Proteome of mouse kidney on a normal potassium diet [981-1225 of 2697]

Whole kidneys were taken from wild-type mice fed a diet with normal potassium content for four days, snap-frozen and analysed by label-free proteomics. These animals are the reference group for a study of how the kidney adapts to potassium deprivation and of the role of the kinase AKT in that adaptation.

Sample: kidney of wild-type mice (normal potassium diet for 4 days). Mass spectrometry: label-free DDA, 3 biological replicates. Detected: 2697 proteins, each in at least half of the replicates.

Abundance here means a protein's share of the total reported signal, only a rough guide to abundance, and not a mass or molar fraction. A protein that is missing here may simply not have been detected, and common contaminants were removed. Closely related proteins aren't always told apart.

Myosin regulatory light chain 12B (Myl12b): 87 ppm; MICOS complex subunit Mic26 (Apoo): 87 ppm; Tetratricopeptide repeat protein 38 (Ttc38): 87 ppm; Serpin B6 (Serpinb6): 87 ppm; Small COPII coat GTPase SAR1B (Sar1b): 87 ppm; AP-1 complex subunit mu-1 (Ap1m1): 86 ppm; Peptidyl-prolyl cis-trans isomerase FKBP1A (Fkbp1a): 86 ppm; MICOS complex subunit Mic27 (Apool): 86 ppm.
26S proteasome regulatory subunit 8 (Psmc5): 86 ppm; Plasmalemma vesicle-associated protein (Plvap): 86 ppm; Proteasome subunit beta type-2 (Psmb2): 86 ppm; 26S proteasome non-ATPase regulatory subunit 5 (Psmd5): 85 ppm; 26S proteasome regulatory subunit 10B (Psmc6): 85 ppm; Polymerase delta-interacting protein 2 (Poldip2): 85 ppm; Renin-1 (Ren1/Ren2): 85 ppm; Large ribosomal subunit protein uL14 (Rpl23): 84 ppm.
Small ribosomal subunit protein uS12 (Rps23): 84 ppm; Flavin-containing monooxygenase 5 (Fmo5): 84 ppm; Guanine nucleotide-binding protein G(i) subunit alpha-3 (Gnai3): 84 ppm; Proteasome subunit beta type-6 (Psmb6): 83 ppm; Sideroflexin-2 (Sfxn2): 83 ppm; Reticulon-3 (Rtn3): 83 ppm; Ras-related protein Rab-18 (Rab18): 83 ppm; Neprilysin (Mme): 83 ppm.
Chloride intracellular channel protein 5 (Clic5): 83 ppm; Mitochondrial fission 1 protein (Fis1): 83 ppm; Protein FAM162A (Fam162a): 83 ppm; PDZ domain-containing protein GIPC2 (Gipc2): 83 ppm; Alpha-soluble NSF attachment protein (Napa): 83 ppm; TAR DNA-binding protein 43 (Tardbp): 83 ppm; Glutamine--tRNA ligase (Qars1): 82 ppm; EH domain-containing protein 3 (Ehd3): 82 ppm.
Guanine nucleotide-binding protein G(q) subunit alpha (Gnaq): 82 ppm; Vesicle-associated membrane protein-associated protein B (Vapb): 82 ppm; Cytochrome P450 7B1 (Cyp7b1): 81 ppm; Small ribosomal subunit protein eS27 (Rps27): 81 ppm; Large ribosomal subunit protein eL31 (Rpl31): 81 ppm; Elongation factor G, mitochondrial (Gfm1): 80 ppm; Ras-related protein Rab-10 (Rab10): 80 ppm; Cadherin-1 (Cdh1): 80 ppm.
Large ribosomal subunit protein uL24 (Rpl26): 80 ppm; Platelet glycoprotein 4 (Cd36): 80 ppm; Epidermal growth factor receptor kinase substrate 8-like protein 2 (Eps8l2): 79 ppm; 26S proteasome regulatory subunit 6B (Psmc4): 79 ppm; Septin-11 (Septin11): 79 ppm; Epoxide hydrolase 1 (Ephx1): 79 ppm; Adenylate kinase isoenzyme 1 (Ak1): 79 ppm; Thioredoxin-like protein 1 (Txnl1): 79 ppm.
Hydroxysteroid dehydrogenase-like protein 2 (Hsdl2): 79 ppm; N-acetyltransferase 8F1 (Nat8f1/Nat8b-ps): 79 ppm; Haloacid dehalogenase-like hydrolase domain-containing protein 2 (Hdhd2): 78 ppm; Large ribosomal subunit protein eL39 (Rpl39): 78 ppm; Endoplasmic reticulum resident protein 29 (Erp29): 78 ppm; NADH-ubiquinone oxidoreductase chain 4 (Mtnd4): 78 ppm; Dihydrofolate reductase (Dhfr): 78 ppm; Syntaxin-binding protein 2 (Stxbp2): 78 ppm.
Epimerase family protein SDR39U1 (Sdr39u1): 78 ppm; Lysosome-associated membrane glycoprotein 1 (Lamp1): 78 ppm; THO complex subunit 4 (Alyref): 78 ppm; Kynurenine--oxoglutarate transaminase 1 (Kyat1): 78 ppm; Clathrin light chain B (Cltb): 78 ppm; Peroxiredoxin-like 2A (Prxl2a): 77 ppm; Four and a half LIM domains protein 2 (Fhl2): 77 ppm; Calpain small subunit 1 (Capns1): 77 ppm.
ATP-dependent 6-phosphofructokinase, platelet type (Pfkp): 77 ppm; Importin subunit beta-1 (Kpnb1): 77 ppm; Eukaryotic initiation factor 4A-II (Eif4a2): 77 ppm; Eukaryotic translation initiation factor 3 subunit L (Eif3l): 76 ppm; Syntaxin-7 (Stx7): 76 ppm; Protein S100-A11 (S100a11): 76 ppm; Nucleobindin-1 (Nucb1): 76 ppm; [Pyruvate dehydrogenase (acetyl-transferring)] kinase isozyme 3, mitochondrial (Pdk3): 76 ppm.
Selenocysteine lyase (Scly): 76 ppm; Sodium-coupled monocarboxylate transporter 1 (Slc5a8): 76 ppm; Solute carrier family 22 member 18 (Slc67a1): 75 ppm; Serine/arginine-rich splicing factor 2 (Srsf2): 75 ppm; Peptidyl-prolyl cis-trans isomerase FKBP3 (Fkbp3): 75 ppm; Glycogen phosphorylase, brain form (Pygb): 75 ppm; Inositol monophosphatase 1 (Impa1): 75 ppm; BOS complex subunit NOMO1 (Nomo1): 75 ppm.
Eukaryotic translation initiation factor 3 subunit I (Eif3i): 75 ppm; Sodium/mannose cotransporter SLC5A10 (Slc5a10): 75 ppm; AP-1 complex subunit gamma-1 (Ap1g1): 75 ppm; Large ribosomal subunit protein eL34 (Rpl34): 74 ppm; Torsin-1A-interacting protein 1 (Tor1aip1): 74 ppm; Cofilin-2 (Cfl2): 74 ppm; Urocanate hydratase (Uroc1): 74 ppm; Ceruloplasmin (Cp): 74 ppm.
ADP-ribosylation factor 6 (Arf6): 74 ppm; Acyl-coenzyme A thioesterase 1 (Acot1): 73 ppm; 2-amino-3-carboxymuconate-6-semialdehyde decarboxylase (Acmsd): 73 ppm; Small ribosomal subunit protein eS24 (Rps24): 73 ppm; Apolipoprotein E (Apoe): 73 ppm; Eukaryotic translation initiation factor 3 subunit C (Eif3c): 73 ppm; General vesicular transport factor p115 (Uso1): 73 ppm; Podocalyxin (Podxl): 72 ppm.
V-type proton ATPase subunit G 3 (Atp6v1g3): 72 ppm; Plasma membrane calcium-transporting ATPase 1 (Atp2b1): 72 ppm; [Pyruvate dehydrogenase (acetyl-transferring)] kinase isozyme 2, mitochondrial (Pdk2): 72 ppm; Alpha-1-antitrypsin 1-2 (Serpina1b): 72 ppm; 26S proteasome regulatory subunit 6A (Psmc3): 72 ppm; ATP-dependent Clp protease proteolytic subunit, mitochondrial (Clpp): 72 ppm; Thioredoxin reductase 2, mitochondrial (Txnrd2): 71 ppm; Metaxin-2 (Mtx2): 71 ppm.
Malonyl-CoA decarboxylase, mitochondrial (Mlycd): 71 ppm; Cytochrome P450 2E1 (Cyp2e1): 71 ppm; Lysine--tRNA ligase (Kars1): 71 ppm; GTPase HRas (Hras): 71 ppm; Very-long-chain 3-oxoacyl-CoA reductase (Hsd17b12): 71 ppm; Coronin-1C (Coro1c): 71 ppm; Pyruvate dehydrogenase protein X component, mitochondrial (Pdhx): 71 ppm; Alpha-parvin (Parva): 70 ppm.
Catenin delta-1 (Ctnnd1): 70 ppm; Myosin-10 (Myh10): 70 ppm; GMP reductase 1 (Gmpr): 69 ppm; 1,5-anhydro-D-fructose reductase (Akr1e2): 69 ppm; Plasminogen (Plg): 69 ppm; 2-hydroxyacyl-CoA lyase 1 (Hacl1): 69 ppm; Napsin-A (Napsa): 69 ppm; SH3 domain-binding glutamic acid-rich-like protein 3 (Sh3bgrl3): 69 ppm.
NADH dehydrogenase [ubiquinone] 1 beta subcomplex subunit 8, mitochondrial (Ndufb8): 68 ppm; Eukaryotic peptide chain release factor GTP-binding subunit ERF3A (Gspt1): 68 ppm; Hypoxanthine-guanine phosphoribosyltransferase (Hprt1): 68 ppm; Aspartyl aminopeptidase (Dnpep): 68 ppm; Inositol 1,4,5-trisphosphate-gated calcium channel ITPR1 (Itpr1): 68 ppm; Proteasome subunit beta type-7 (Psmb7): 68 ppm; Dynactin subunit 1 (Dctn1): 68 ppm; Phytanoyl-CoA dioxygenase, peroxisomal (Phyh): 68 ppm.
Talin-2 (Tln2): 67 ppm; Echinoderm microtubule-associated protein-like 2 (Eml2): 67 ppm; Glycine cleavage system H protein, mitochondrial (Gcsh): 66 ppm; Asparagine--tRNA ligase, cytoplasmic (Nars1): 66 ppm; eIF5-mimic protein 2 (Bzw1): 66 ppm; Platelet-activating factor acetylhydrolase IB subunit beta (Pafah1b1): 66 ppm; Caprin-1 (Caprin1): 66 ppm; Carbonic anhydrase 1 (Ca1): 66 ppm.
CD81 antigen (Cd81): 65 ppm; ATP-binding cassette sub-family C member 2 (Abcc2): 65 ppm; Protein DDI1 homolog 2 (Ddi2): 65 ppm; Gamma-adducin (Add3): 65 ppm; Adipocyte plasma membrane-associated protein (Apmap): 65 ppm; Phenylalanine--tRNA ligase alpha subunit (Farsa): 64 ppm; Lamina-associated polypeptide 2, isoforms beta/delta/epsilon/gamma (Tmpo): 64 ppm; Actin-related protein 2/3 complex subunit 5 (Arpc5): 64 ppm.
Disks large homolog 1 (Dlg1): 64 ppm; Large ribosomal subunit protein eL42 (Rpl36a): 64 ppm; Histone-binding protein RBBP4 (Rbbp4): 64 ppm; Mitochondrial-processing peptidase subunit beta (Pmpcb): 64 ppm; Keratin, type II cytoskeletal 8 (Krt8): 64 ppm; Beta-2-microglobulin (B2m): 64 ppm; Isochorismatase domain-containing protein 1 (Isoc1): 63 ppm; Serine-threonine kinase receptor-associated protein (Strap): 63 ppm.
ATP-dependent clpX-like chaperone, mitochondrial (Clpx): 63 ppm; Outer mitochondrial transmembrane helix translocase (Atad1): 63 ppm; 26S proteasome non-ATPase regulatory subunit 6 (Psmd6): 63 ppm; LIM and SH3 domain protein 1 (Lasp1): 63 ppm; Valine--tRNA ligase (Vars1): 63 ppm; Small ribosomal subunit protein uS19 (Rps15): 63 ppm; Matrin-3 (Matr3): 63 ppm; RNA-binding protein FUS (Fus): 62 ppm.
Mitogen-activated protein kinase 1 (Mapk1): 62 ppm; Proteasome subunit alpha type-3 (Psma3): 62 ppm; Unconventional myosin-Id (Myo1d): 61 ppm; Methionine aminopeptidase 2 (Metap2): 61 ppm; Myosin light chain 1/3, skeletal muscle isoform (Myl1/Myl3): 61 ppm; Large ribosomal subunit protein eL43 (Rpl37a): 61 ppm; Ran-specific GTPase-activating protein (Ranbp1): 61 ppm; Epithelial cell adhesion molecule (Epcam): 61 ppm.
MICOS complex subunit Mic10 (Micos10): 61 ppm; Large neutral amino acids transporter small subunit 4 (Slc43a2): 61 ppm; Centromere protein V (Cenpv): 61 ppm; Poly(rC)-binding protein 2 (Pcbp2): 61 ppm; Arsenite methyltransferase (As3mt): 61 ppm; Leukocyte elastase inhibitor A (Serpinb1a): 61 ppm; Ras GTPase-activating-like protein IQGAP2 (Iqgap2): 61 ppm; Ras suppressor protein 1 (Rsu1): 60 ppm.
Programmed cell death protein 6 (Pdcd6): 60 ppm; Transmembrane emp24 domain-containing protein 2 (Tmed2): 60 ppm; Small ribosomal subunit protein eS21 (Rps21): 60 ppm; Annexin A1 (Anxa1): 60 ppm; Ubiquitin-conjugating enzyme E2 D3 (Ube2d3/Ube2d2): 60 ppm; Histone H1.3 (H1-3): 60 ppm; Golgi apparatus protein 1 (Glg1): 60 ppm; Glia maturation factor beta (Gmfb): 60 ppm.
Small nuclear ribonucleoprotein Sm D3 (Snrpd3): 60 ppm; Glucose-6-phosphatase catalytic subunit 1 (G6pc1): 59 ppm; N-acylglucosamine 2-epimerase (Renbp): 59 ppm; Na(+)/H(+) exchange regulatory cofactor NHE-RF2 (Nherf2): 59 ppm; Ras-related protein Rab-8A (Rab8a): 59 ppm; Large ribosomal subunit protein uL13 (Rpl13a): 59 ppm; Aminopeptidase B (Rnpep): 59 ppm; Ras-related protein Ral-A (Rala): 59 ppm.
Inosine triphosphate pyrophosphatase (Itpa): 59 ppm; Cysteine and glycine-rich protein 2 (Csrp2): 58 ppm; Alanine--tRNA ligase, cytoplasmic (Aars1): 58 ppm; Lanosterol 14-alpha demethylase (Cyp51a1): 58 ppm; Thioredoxin, mitochondrial (Txn2): 58 ppm; ADP-ribosylation factor 4 (Arf4): 58 ppm; Integrin alpha-1 (Itga1): 58 ppm; Mesencephalic astrocyte-derived neurotrophic factor (Manf): 58 ppm.
26S proteasome non-ATPase regulatory subunit 12 (Psmd12): 58 ppm; Dynactin subunit 2 (Dctn2): 57 ppm; Hsp90 co-chaperone Cdc37 (Cdc37): 57 ppm; Sorting nexin-9 (Snx9): 57 ppm; PDZ and LIM domain protein 5 (Pdlim5): 57 ppm; ATP-dependent 6-phosphofructokinase, liver type (Pfkl): 57 ppm; Mitochondrial Rho GTPase 1 (Rhot1): 57 ppm; ELAV-like protein 1 (Elavl1): 57 ppm.
RNA-binding protein EWS (Ewsr1): 57 ppm; Ras-related protein Rab-35 (Rab35): 56 ppm; Coronin-1B (Coro1b): 56 ppm; ATP synthase F(0) complex subunit C1, mitochondrial (Atp5mc1/Atp5mc3/Atp5mc2): 56 ppm; Acyl-coenzyme A thioesterase 8 (Acot8): 56 ppm; Insulin-degrading enzyme (Ide): 55 ppm; Eukaryotic translation initiation factor 1 (Eif1/Eif1b): 55 ppm; N-acetylgalactosamine-6-sulfatase (Galns): 55 ppm.
Inositol monophosphatase 2 (Impa2): 55 ppm; CAAX prenyl protease 1 homolog (Zmpste24): 55 ppm; Calponin-3 (Cnn3): 55 ppm; AP-2 complex subunit sigma (Ap2s1): 55 ppm; Cytochrome P450 2A4 (Cyp2a4/Cyp2a5): 55 ppm; Glutaredoxin-related protein 5, mitochondrial (Glrx5): 55 ppm; Synaptophysin-like protein 1 (Sypl1): 55 ppm; Probable aminopeptidase NPEPL1 (Npepl1): 54 ppm.
Sodium/calcium exchanger 1 (Slc8a1): 54 ppm; Solute carrier family 23 member 1 (Slc23a1): 54 ppm; 3-oxoacyl-[acyl-carrier-protein] synthase, mitochondrial (Oxsm): 54 ppm; Beta-2-glycoprotein 1 (Apoh): 54 ppm; Sorting nexin-5 (Snx5): 54 ppm; Eukaryotic translation initiation factor 3 subunit E (Eif3e): 54 ppm; Aldo-keto reductase family 1 member C18 (Akr1c18): 54 ppm; Obg-like ATPase 1 (Ola1): 54 ppm.
N-acetylglucosamine-6-phosphate deacetylase (Amdhd2): 53 ppm; Protein SET (Set): 53 ppm; Histidine--tRNA ligase, cytoplasmic (Hars1): 53 ppm; Pyridoxine-5'-phosphate oxidase (Pnpo): 53 ppm; Twinfilin-1 (Twf1): 53 ppm; Mitochondrial potassium channel ATP-binding subunit (Abcb8): 53 ppm; Protein transport protein Sec23A (Sec23a): 53 ppm; Transcription factor A, mitochondrial (Tfam): 53 ppm.
Cytoplasmic dynein 1 light intermediate chain 1 (Dync1li1): 53 ppm; Protein transport protein Sec61 subunit alpha isoform 1 (Sec61a1): 52 ppm; SERPINE1 mRNA-binding protein 1 (Serbp1): 52 ppm; Protein transport protein Sec23B (Sec23b): 52 ppm; RNA-binding protein 47 (Rbm47): 52 ppm.